hypothetical protein PF0483 (PF0483), Pyrococcus furiosus [AAL80607.1]

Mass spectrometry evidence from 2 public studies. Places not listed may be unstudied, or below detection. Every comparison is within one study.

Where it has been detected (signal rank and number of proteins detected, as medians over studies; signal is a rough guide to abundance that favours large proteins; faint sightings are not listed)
• cultured cells	no. 190 of 720 (1 study)

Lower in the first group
• severe heat shock (1 h) vs control — Pyrococcus furiosus DSM 3638 cells — 1.8x (n=2)
• severe heat shock (2 h) vs control — Pyrococcus furiosus DSM 3638 cells — 1.5x (n=2)
• severe heat shock (3 h) vs control — Pyrococcus furiosus DSM 3638 cells — 1.8x (n=2)